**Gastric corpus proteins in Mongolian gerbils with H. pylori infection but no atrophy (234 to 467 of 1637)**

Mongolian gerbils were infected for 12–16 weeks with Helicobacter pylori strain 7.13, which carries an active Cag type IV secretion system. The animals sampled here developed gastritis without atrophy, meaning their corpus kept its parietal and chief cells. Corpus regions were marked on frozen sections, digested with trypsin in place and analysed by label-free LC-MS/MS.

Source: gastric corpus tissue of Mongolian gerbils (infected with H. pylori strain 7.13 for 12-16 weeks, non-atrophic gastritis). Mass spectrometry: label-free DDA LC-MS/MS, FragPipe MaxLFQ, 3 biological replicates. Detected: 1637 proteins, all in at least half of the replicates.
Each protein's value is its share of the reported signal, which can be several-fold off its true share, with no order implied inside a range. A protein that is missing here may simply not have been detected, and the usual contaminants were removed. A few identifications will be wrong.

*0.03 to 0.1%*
{"Gene or accession": "ACTR1A", "Description": "Alpha-centractin", "Organism": "Canis lupus"}
{"Gene or accession": "Csrp2", "Description": "Cysteine and glycine-rich protein 2", "Organism": "Mus musculus"}
{"Gene or accession": "HNRNPK", "Description": "Heterogeneous nuclear ribonucleoprotein K", "Organism": "Pongo abelii"}
{"Gene or accession": "NP_001103111.1", "Description": "H2B.U histone 1", "Organism": ""}
{"Gene or accession": "NP_001178526.1", "Description": "pre-mRNA-splicing factor ATP-dependent RNA helicase DHX15", "Organism": ""}
{"Gene or accession": "NP_001264172.1", "Description": "40S ribosomal protein S5 isoform 1", "Organism": ""}
{"Gene or accession": "Phb1", "Description": "Prohibitin 1", "Organism": "Mus musculus"}
{"Gene or accession": "RAB11A", "Description": "Ras-related protein Rab-11A", "Organism": "Canis lupus"}
{"Gene or accession": "Rab1b", "Description": "Ras-related protein Rab-1B", "Organism": "Mus musculus"}
{"Gene or accession": "Rhoa", "Description": "Transforming protein RhoA", "Organism": "Mus musculus"}
{"Gene or accession": "Rpl17", "Description": "Large ribosomal subunit protein uL22", "Organism": "Mus musculus"}
{"Gene or accession": "Rpl28", "Description": "Large ribosomal subunit protein eL28", "Organism": "Mus musculus"}
{"Gene or accession": "Rps10", "Description": "Small ribosomal subunit protein eS10", "Organism": "Mus musculus"}
{"Gene or accession": "Rps20", "Description": "Small ribosomal subunit protein uS10", "Organism": "Rattus norvegicus"}
{"Gene or accession": "Vamp2", "Description": "Vesicle-associated membrane protein 2", "Organism": "Mus musculus"}
{"Gene or accession": "WP_065392557.1", "Description": "30S ribosomal protein S13", "Organism": ""}
{"Gene or accession": "WP_079866251.1", "Description": "40S ribosomal protein S28", "Organism": ""}
{"Gene or accession": "WP_108997854.1", "Description": "50S ribosomal protein L14", "Organism": ""}
{"Gene or accession": "XP_003495161.1", "Description": "coactosin-like protein", "Organism": ""}
{"Gene or accession": "XP_004658717.1", "Description": "60S ribosomal protein L9", "Organism": ""}
{"Gene or accession": "XP_005361430.1", "Description": "septin-2", "Organism": ""}
{"Gene or accession": "XP_006149381.1", "Description": "actin-related protein 2/3 complex subunit 3", "Organism": ""}
{"Gene or accession": "XP_006974942.1", "Description": "MOB-like protein phocein", "Organism": ""}
{"Gene or accession": "XP_006986315.1", "Description": "60S ribosomal protein L13a isoform X1", "Organism": ""}
{"Gene or accession": "XP_021481951.1", "Description": "keratin, type I cytoskeletal 19", "Organism": ""}
{"Gene or accession": "XP_021481974.1", "Description": "mucin-5AC-like, partial", "Organism": ""}
{"Gene or accession": "XP_021482360.1", "Description": "T-complex protein 1 subunit delta", "Organism": ""}
{"Gene or accession": "XP_021482629.1", "Description": "actin-related protein 3-like", "Organism": ""}
{"Gene or accession": "XP_021482728.1", "Description": "pyruvate dehydrogenase E1 component subunit alpha, somatic form, mitochondrial", "Organism": ""}
{"Gene or accession": "XP_021483297.1", "Description": "vimentin", "Organism": ""}
{"Gene or accession": "XP_021483678.1", "Description": "staphylococcal nuclease domain-containing protein 1-like, partial", "Organism": ""}
{"Gene or accession": "XP_021485967.1", "Description": "60S ribosomal protein L21-like, partial", "Organism": ""}
{"Gene or accession": "XP_021486040.1", "Description": "aldo-keto reductase family 1 member C13, partial", "Organism": ""}
{"Gene or accession": "XP_021486195.1", "Description": "NAD(P) transhydrogenase, mitochondrial-like, partial", "Organism": ""}
{"Gene or accession": "XP_021486433.1", "Description": "dolichyl-diphosphooligosaccharide--protein glycosyltransferase 48 kDa subunit", "Organism": ""}
{"Gene or accession": "XP_021486568.1", "Description": "tetratricopeptide repeat protein 38", "Organism": ""}
{"Gene or accession": "XP_021487155.1", "Description": "hydroxymethylglutaryl-CoA lyase, mitochondrial isoform X1", "Organism": ""}
{"Gene or accession": "XP_021487485.1", "Description": "60S acidic ribosomal protein P0", "Organism": ""}
{"Gene or accession": "XP_021487718.1", "Description": "vigilin", "Organism": ""}
{"Gene or accession": "XP_021487940.1", "Description": "very-long-chain enoyl-CoA reductase", "Organism": ""}
{"Gene or accession": "XP_021488189.1", "Description": "probable D-lactate dehydrogenase, mitochondrial", "Organism": ""}
{"Gene or accession": "XP_021488414.1", "Description": "cytochrome b-c1 complex subunit 9", "Organism": ""}
{"Gene or accession": "XP_021488478.1", "Description": "3-hydroxyisobutyrate dehydrogenase, mitochondrial", "Organism": ""}
{"Gene or accession": "XP_021488536.1", "Description": "laminin subunit gamma-1", "Organism": ""}
{"Gene or accession": "XP_021488807.1", "Description": "collagen alpha-1(VI) chain", "Organism": ""}
{"Gene or accession": "XP_021488839.1", "Description": "acyl-CoA dehydrogenase family member 10", "Organism": ""}
{"Gene or accession": "XP_021489076.1", "Description": "alcohol dehydrogenase", "Organism": ""}
{"Gene or accession": "XP_021489097.1", "Description": "peroxiredoxin-1", "Organism": ""}
{"Gene or accession": "XP_021489123.1", "Description": "cathepsin D", "Organism": ""}
{"Gene or accession": "XP_021489818.1", "Description": "transmembrane emp24 domain-containing protein 10", "Organism": ""}
{"Gene or accession": "XP_021489850.1", "Description": "dihydrolipoyllysine-residue succinyltransferase component of 2-oxoglutarate dehydrogenase complex, mitochondrial", "Organism": ""}
{"Gene or accession": "XP_021490248.1", "Description": "annexin A4", "Organism": ""}
{"Gene or accession": "XP_021490260.1", "Description": "annexin A6 isoform X2", "Organism": ""}
{"Gene or accession": "XP_021490275.1", "Description": "NADH dehydrogenase [ubiquinone] flavoprotein 1, mitochondrial", "Organism": ""}
{"Gene or accession": "XP_021490790.1", "Description": "aldose reductase", "Organism": ""}
{"Gene or accession": "XP_021491065.1", "Description": "trifunctional enzyme subunit beta, mitochondrial", "Organism": ""}
{"Gene or accession": "XP_021491800.1", "Description": "transmembrane protein 109", "Organism": ""}
{"Gene or accession": "XP_021491837.1", "Description": "alpha-2-HS-glycoprotein", "Organism": ""}
{"Gene or accession": "XP_021492246.1", "Description": "tubulointerstitial nephritis antigen-like", "Organism": ""}
{"Gene or accession": "XP_021492431.1", "Description": "3-mercaptopyruvate sulfurtransferase", "Organism": ""}
{"Gene or accession": "XP_021492716.1", "Description": "triosephosphate isomerase", "Organism": ""}
{"Gene or accession": "XP_021492860.1", "Description": "adenylate kinase 2, mitochondrial isoform X1", "Organism": ""}
{"Gene or accession": "XP_021493031.1", "Description": "heat shock 70 kDa protein 4", "Organism": ""}
{"Gene or accession": "XP_021493178.1", "Description": "voltage-dependent anion-selective channel protein 2", "Organism": ""}
{"Gene or accession": "XP_021493185.1", "Description": "adenosine kinase", "Organism": ""}
{"Gene or accession": "XP_021493615.1", "Description": "coatomer subunit delta", "Organism": ""}
{"Gene or accession": "XP_021494019.1", "Description": "ubiquitin-like protein fubi and ribosomal protein S30", "Organism": ""}
{"Gene or accession": "XP_021494205.1", "Description": "26S proteasome non-ATPase regulatory subunit 2", "Organism": ""}
{"Gene or accession": "XP_021494315.1", "Description": "V-set and immunoglobulin domain-containing protein 2", "Organism": ""}
{"Gene or accession": "XP_021494794.1", "Description": "drebrin isoform X1", "Organism": ""}
{"Gene or accession": "XP_021495109.1", "Description": "sodium/potassium-transporting ATPase subunit beta-1", "Organism": ""}
{"Gene or accession": "XP_021495916.1", "Description": "glutathione S-transferase omega-1", "Organism": ""}
{"Gene or accession": "XP_021496278.1", "Description": "isovaleryl-CoA dehydrogenase, mitochondrial", "Organism": ""}
{"Gene or accession": "XP_021496824.1", "Description": "synaptic vesicle membrane protein VAT-1 homolog isoform X1", "Organism": ""}
{"Gene or accession": "XP_021496865.1", "Description": "membrane primary amine oxidase", "Organism": ""}
{"Gene or accession": "XP_021496875.1", "Description": "polymerase I and transcript release factor", "Organism": ""}
{"Gene or accession": "XP_021497108.1", "Description": "", "Organism": ""}
{"Gene or accession": "XP_021497130.1", "Description": "receptor expression-enhancing protein 5", "Organism": ""}
{"Gene or accession": "XP_021497443.1", "Description": "glucose-6-phosphate isomerase", "Organism": ""}
{"Gene or accession": "XP_021497539.1", "Description": "basigin isoform X1", "Organism": ""}
{"Gene or accession": "XP_021497589.1", "Description": "polypyrimidine tract-binding protein 1 isoform X1", "Organism": ""}
{"Gene or accession": "XP_021497943.1", "Description": "peroxiredoxin-5, mitochondrial", "Organism": ""}
{"Gene or accession": "XP_021498583.1", "Description": "catenin delta-1 isoform X7", "Organism": ""}
{"Gene or accession": "XP_021499531.1", "Description": "heterogeneous nuclear ribonucleoprotein U", "Organism": ""}
{"Gene or accession": "XP_021499669.1", "Description": "syntaxin-12", "Organism": ""}
{"Gene or accession": "XP_021500105.1", "Description": "propionyl-CoA carboxylase alpha chain, mitochondrial isoform X1", "Organism": ""}
{"Gene or accession": "XP_021500484.1", "Description": "splicing factor, proline- and glutamine-rich isoform X1", "Organism": ""}
{"Gene or accession": "XP_021500777.1", "Description": "isocitrate dehydrogenase", "Organism": ""}
{"Gene or accession": "XP_021501272.1", "Description": "succinate--CoA ligase", "Organism": ""}
{"Gene or accession": "XP_021501393.1", "Description": "spectrin alpha chain, non-erythrocytic 1 isoform X4", "Organism": ""}
{"Gene or accession": "XP_021501764.1", "Description": "protein transport protein Sec31A isoform X5", "Organism": ""}
{"Gene or accession": "XP_021501908.1", "Description": "transaldolase", "Organism": ""}
{"Gene or accession": "XP_021502150.1", "Description": "catenin alpha-1", "Organism": ""}
{"Gene or accession": "XP_021502192.1", "Description": "NADH dehydrogenase [ubiquinone] 1 alpha subcomplex subunit 6", "Organism": ""}
{"Gene or accession": "XP_021502594.1", "Description": "spectrin beta chain, non-erythrocytic 1 isoform X2", "Organism": ""}
{"Gene or accession": "XP_021502976.1", "Description": "filamin-B isoform X1", "Organism": ""}
{"Gene or accession": "XP_021503007.1", "Description": "pyruvate dehydrogenase E1 component subunit beta, mitochondrial", "Organism": ""}
{"Gene or accession": "XP_021503394.1", "Description": "integrin beta-1", "Organism": ""}
{"Gene or accession": "XP_021503503.1", "Description": "NADH dehydrogenase [ubiquinone] 1 alpha subcomplex subunit 12", "Organism": ""}
{"Gene or accession": "XP_021503689.1", "Description": "collagen alpha-1(III) chain", "Organism": ""}
{"Gene or accession": "XP_021503772.1", "Description": "selenium-binding protein 1", "Organism": ""}
{"Gene or accession": "XP_021503969.1", "Description": "EH domain-containing protein 2", "Organism": ""}
{"Gene or accession": "XP_021504302.1", "Description": "general vesicular transport factor p115 isoform X1", "Organism": ""}
{"Gene or accession": "XP_021505970.1", "Description": "pyruvate carboxylase, mitochondrial", "Organism": ""}
{"Gene or accession": "XP_021506260.1", "Description": "transgelin-2", "Organism": ""}
{"Gene or accession": "XP_021506330.1", "Description": "flavin reductase (NADPH)", "Organism": ""}
{"Gene or accession": "XP_021506877.1", "Description": "transforming growth factor-beta-induced protein ig-h3", "Organism": ""}
{"Gene or accession": "XP_021507246.1", "Description": "LETM1 and EF-hand domain-containing protein 1, mitochondrial", "Organism": ""}
{"Gene or accession": "XP_021507343.1", "Description": "reticulon-4 isoform X1", "Organism": ""}
{"Gene or accession": "XP_021507849.1", "Description": "NADH dehydrogenase [ubiquinone] 1 beta subcomplex subunit 3", "Organism": ""}
{"Gene or accession": "XP_021507909.1", "Description": "smoothelin isoform X2", "Organism": ""}
{"Gene or accession": "XP_021507954.1", "Description": "heterogeneous nuclear ribonucleoproteins C1/C2 isoform X1", "Organism": ""}
{"Gene or accession": "XP_021508209.1", "Description": "annexin A1", "Organism": ""}
{"Gene or accession": "XP_021508328.1", "Description": "annexin A2", "Organism": ""}
{"Gene or accession": "XP_021508430.1", "Description": "huntingtin-interacting protein 1-related protein", "Organism": ""}
{"Gene or accession": "XP_021508551.1", "Description": "heterogeneous nuclear ribonucleoprotein M isoform X1", "Organism": ""}
{"Gene or accession": "XP_021509354.1", "Description": "gelsolin isoform X1", "Organism": ""}
{"Gene or accession": "XP_021509792.1", "Description": "WD repeat-containing protein 1", "Organism": ""}
{"Gene or accession": "XP_021510747.1", "Description": "integrin-linked protein kinase isoform X1", "Organism": ""}
{"Gene or accession": "XP_021511761.1", "Description": "histone H1.5 isoform X1", "Organism": ""}
{"Gene or accession": "XP_021512038.1", "Description": "B-cell receptor-associated protein 31", "Organism": ""}
{"Gene or accession": "XP_021512255.1", "Description": "staphylococcal nuclease domain-containing protein 1", "Organism": ""}
{"Gene or accession": "XP_021513616.1", "Description": "protein MAL2", "Organism": ""}
{"Gene or accession": "XP_021514101.1", "Description": "L-threonine 3-dehydrogenase, mitochondrial", "Organism": ""}
{"Gene or accession": "XP_021514110.1", "Description": "carbonic anhydrase 9", "Organism": ""}
{"Gene or accession": "XP_021514133.1", "Description": "histidine triad nucleotide-binding protein 2, mitochondrial", "Organism": ""}
{"Gene or accession": "XP_021514313.1", "Description": "dihydrolipoyllysine-residue acetyltransferase component of pyruvate dehydrogenase complex, mitochondrial", "Organism": ""}
{"Gene or accession": "XP_021514346.1", "Description": "plectin isoform X13", "Organism": ""}
{"Gene or accession": "XP_021514441.1", "Description": "catalase", "Organism": ""}
{"Gene or accession": "XP_021514453.1", "Description": "ATP synthase F(0) complex subunit B1, mitochondrial", "Organism": ""}
{"Gene or accession": "XP_021514664.1", "Description": "signal peptidase complex subunit 2", "Organism": ""}
{"Gene or accession": "XP_021514935.1", "Description": "", "Organism": ""}
{"Gene or accession": "XP_021515377.1", "Description": "beta-1-syntrophin, partial", "Organism": ""}
{"Gene or accession": "XP_021515736.1", "Description": "actin-related protein 2/3 complex subunit 1B", "Organism": ""}
{"Gene or accession": "XP_021515737.1", "Description": "actin-related protein 2/3 complex subunit 1A", "Organism": ""}
{"Gene or accession": "XP_021515807.1", "Description": "succinyl-CoA:3-ketoacid coenzyme A transferase 1, mitochondrial, partial", "Organism": ""}
{"Gene or accession": "XP_021517331.1", "Description": "calponin-3", "Organism": ""}
{"Gene or accession": "XP_021517731.1", "Description": "adipocyte plasma membrane-associated protein", "Organism": ""}
{"Gene or accession": "XP_021518273.1", "Description": "signal recognition particle subunit SRP72", "Organism": ""}
{"Gene or accession": "XP_021518529.1", "Description": "laminin subunit beta-2", "Organism": ""}
{"Gene or accession": "XP_021518853.1", "Description": "peptidyl-prolyl cis-trans isomerase F, mitochondrial", "Organism": ""}
{"Gene or accession": "XP_021518899.1", "Description": "protein disulfide-isomerase A4", "Organism": ""}
{"Gene or accession": "XP_021518940.1", "Description": "cytochrome b-c1 complex subunit 1, mitochondrial", "Organism": ""}
{"Gene or accession": "XP_021519247.1", "Description": "propionyl-CoA carboxylase beta chain, mitochondrial, partial", "Organism": ""}
{"Gene or accession": "XP_021519411.1", "Description": "fumarate hydratase, mitochondrial, partial", "Organism": ""}
{"Gene or accession": "XP_021519572.1", "Description": "fructose-bisphosphate aldolase B", "Organism": ""}
{"Gene or accession": "XP_021519664.1", "Description": "28S ribosomal protein S36, mitochondrial", "Organism": ""}
{"Gene or accession": "XP_021519747.1", "Description": "60S ribosomal protein L14", "Organism": ""}
{"Gene or accession": "XP_021520439.1", "Description": "eukaryotic translation initiation factor 3 subunit A", "Organism": ""}
{"Gene or accession": "YP_008994658.1", "Description": "cytochrome c oxidase subunit II", "Organism": ""}
{"Gene or accession": "YWHAB", "Description": "14-3-3 protein beta/alpha", "Organism": "Pongo abelii"}
{"Gene or accession": "YWHAE", "Description": "14-3-3 protein epsilon", "Organism": "Gallus gallus"}
{"Gene or accession": "YWHAG", "Description": "14-3-3 protein gamma", "Organism": "Gallus gallus"}

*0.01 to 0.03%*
{"Gene or accession": "Eif4a2", "Name": "Eukaryotic initiation factor 4A-II"}
{"Gene or accession": "Hnrnpl", "Name": "Heterogeneous nuclear ribonucleoprotein L"}
{"Gene or accession": "NP_001006180.1", "Name": "ubiquitin-conjugating enzyme E2 L3"}
{"Gene or accession": "NP_001107212.1", "Name": "septin-7 isoform b"}
{"Gene or accession": "NP_001139599.1", "Name": "clathrin heavy chain 1"}
{"Gene or accession": "XP_021482200.1", "Name": "retinal dehydrogenase 1"}
{"Gene or accession": "XP_021482290.1", "Name": "60S ribosomal protein L5 isoform X1"}
{"Gene or accession": "XP_021482556.1", "Name": "thymopoietin isoform X3"}
{"Gene or accession": "XP_021482784.1", "Name": "cytoplasmic aconitate hydratase"}
{"Gene or accession": "XP_021483265.1", "Name": "plasmalemma vesicle-associated protein"}
{"Gene or accession": "XP_021484488.1", "Name": "potassium voltage-gated channel subfamily E member 2"}
{"Gene or accession": "XP_021485426.1", "Name": "zinc transporter SLC39A7"}
{"Gene or accession": "XP_021486001.1", "Name": "non-POU domain-containing octamer-binding protein-like"}
{"Gene or accession": "XP_021487490.1", "Name": "short-chain specific acyl-CoA dehydrogenase, mitochondrial"}
{"Gene or accession": "XP_021487507.1", "Name": "ATP synthase subunit gamma, mitochondrial isoform X1"}
{"Gene or accession": "XP_021488159.1", "Name": "cadherin-1 isoform X1"}
{"Gene or accession": "XP_021488373.1", "Name": "RNA-binding protein EWS isoform X1"}
{"Gene or accession": "XP_021488685.1", "Name": "MICOS complex subunit MIC13"}
{"Gene or accession": "XP_021488706.1", "Name": "perilipin-4"}
{"Gene or accession": "XP_021488773.1", "Name": "thioredoxin domain-containing protein 5"}
{"Gene or accession": "XP_021489775.1", "Name": "retinoic acid-induced protein 3"}
{"Gene or accession": "XP_021490288.1", "Name": "fibrinogen beta chain"}
{"Gene or accession": "XP_021490308.1", "Name": "unconventional myosin-Ic isoform X3"}
{"Gene or accession": "XP_021490649.1", "Name": "LIM domain and actin-binding protein 1"}
{"Gene or accession": "XP_021490787.1", "Name": "lipoma-preferred partner, partial"}
{"Gene or accession": "XP_021490880.1", "Name": "signal peptidase complex subunit 1"}
{"Gene or accession": "XP_021491064.1", "Name": "trifunctional enzyme subunit alpha, mitochondrial"}
{"Gene or accession": "XP_021491101.1", "Name": "ras-related protein Rab-10"}
{"Gene or accession": "XP_021491210.1", "Name": "C-1-tetrahydrofolate synthase, cytoplasmic"}
{"Gene or accession": "XP_021491286.1", "Name": "endoplasmic reticulum-Golgi intermediate compartment protein 1"}
{"Gene or accession": "XP_021491401.1", "Name": "acetyl-CoA acetyltransferase, cytosolic"}
{"Gene or accession": "XP_021491449.1", "Name": "programmed cell death 6-interacting protein isoform X2"}
{"Gene or accession": "XP_021491460.1", "Name": "bifunctional glutamate/proline--tRNA ligase"}
{"Gene or accession": "XP_021491573.1", "Name": "mitogen-activated protein kinase 3"}
{"Gene or accession": "XP_021493273.1", "Name": "staphylococcal nuclease domain-containing protein 1"}
{"Gene or accession": "XP_021493666.1", "Name": "60S ribosomal protein L18a"}
{"Gene or accession": "XP_021496068.1", "Name": "septin-9 isoform X2"}
{"Gene or accession": "XP_021496496.1", "Name": "NADH dehydrogenase [ubiquinone] iron-sulfur protein 3, mitochondrial"}
{"Gene or accession": "XP_021496841.1", "Name": "cytochrome c oxidase assembly factor 3 homolog, mitochondrial"}
{"Gene or accession": "XP_021498492.1", "Name": "phosphatidylethanolamine-binding protein 1"}
{"Gene or accession": "XP_021499012.1", "Name": "fermitin family homolog 2 isoform X3"}
{"Gene or accession": "XP_021499459.1", "Name": "dynamin-2 isoform X1"}
{"Gene or accession": "XP_021500086.1", "Name": "vesicle-associated membrane protein-associated protein B/C"}
{"Gene or accession": "XP_021500144.1", "Name": "citrate lyase subunit beta-like protein, mitochondrial"}
{"Gene or accession": "XP_021500817.1", "Name": "cystathionine beta-synthase isoform X1"}
{"Gene or accession": "XP_021501318.1", "Name": "fatty acid-binding protein, adipocyte"}
{"Gene or accession": "XP_021501898.1", "Name": "epidermal growth factor receptor kinase substrate 8-like protein 2"}
{"Gene or accession": "XP_021503483.1", "Name": "periostin isoform X1"}
{"Gene or accession": "XP_021505197.1", "Name": "NADH dehydrogenase [ubiquinone] 1 alpha subcomplex subunit 3"}
{"Gene or accession": "XP_021505803.1", "Name": "carnitine O-acetyltransferase"}
{"Gene or accession": "XP_021506483.1", "Name": "pyridoxal-dependent decarboxylase domain-containing protein 1 isoform X4"}
{"Gene or accession": "XP_021507501.1", "Name": "neutral alpha-glucosidase AB isoform X2"}
{"Gene or accession": "XP_021507521.1", "Name": "heterogeneous nuclear ribonucleoprotein U-like protein 2"}
{"Gene or accession": "XP_021507745.1", "Name": "enoyl-CoA delta isomerase 2, mitochondrial isoform X1"}
{"Gene or accession": "XP_021508391.1", "Name": "succinyl-CoA:3-ketoacid coenzyme A transferase 1, mitochondrial-like"}
{"Gene or accession": "XP_021509721.1", "Name": "vesicle-associated membrane protein 8"}
{"Gene or accession": "XP_021509779.1", "Name": "endoplasmic reticulum resident protein 44"}
{"Gene or accession": "XP_021509964.1", "Name": "kinesin-like protein KIF13B"}
{"Gene or accession": "XP_021510354.1", "Name": "dihydropyrimidinase-related protein 2 isoform X1"}
{"Gene or accession": "XP_021510644.1", "Name": "ubiquinone biosynthesis protein COQ9, mitochondrial"}
{"Gene or accession": "XP_021511075.1", "Name": "syntaxin-4 isoform X1"}
{"Gene or accession": "XP_021511887.1", "Name": "coronin-1B"}
{"Gene or accession": "XP_021512125.1", "Name": "F-actin-capping protein subunit beta"}
{"Gene or accession": "XP_021512905.1", "Name": "protein NipSnap homolog 2 isoform X1"}
{"Gene or accession": "XP_021513849.1", "Name": "NADH dehydrogenase [ubiquinone] 1 beta subcomplex subunit 6"}
{"Gene or accession": "XP_021513946.1", "Name": "catenin beta-1"}
{"Gene or accession": "XP_021514767.1", "Name": "thioredoxin-dependent peroxide reductase, mitochondrial"}
{"Gene or accession": "XP_021515624.1", "Name": "elongation factor 1-delta isoform X5"}
{"Gene or accession": "XP_021516088.1", "Name": "septin-11 isoform X4"}
{"Gene or accession": "XP_021516196.1", "Name": "cytoskeleton-associated protein 4"}
{"Gene or accession": "XP_021516650.1", "Name": "hexokinase-1"}
{"Gene or accession": "XP_021517063.1", "Name": "hydroxyacid-oxoacid transhydrogenase, mitochondrial isoform X1"}
{"Gene or accession": "XP_021517230.1", "Name": "histone-lysine N-methyltransferase 2C isoform X1"}
{"Gene or accession": "XP_021517279.1", "Name": "probable ATP-dependent RNA helicase DDX17 isoform X1"}
{"Gene or accession": "XP_021517586.1", "Name": "platelet glycoprotein 4"}
{"Gene or accession": "XP_021518187.1", "Name": "laminin subunit alpha-4"}
{"Gene or accession": "XP_021518735.1", "Name": "tenascin-X-like, partial"}
{"Gene or accession": "XP_021519252.1", "Name": "uncharacterized protein LOC110565804, partial"}
{"Gene or accession": "XP_021519523.1", "Name": ""}
{"Gene or accession": "XP_021519964.1", "Name": "tensin-1 isoform X1"}
{"Gene or accession": "XP_021520554.1", "Name": "tubulin alpha-4A chain"}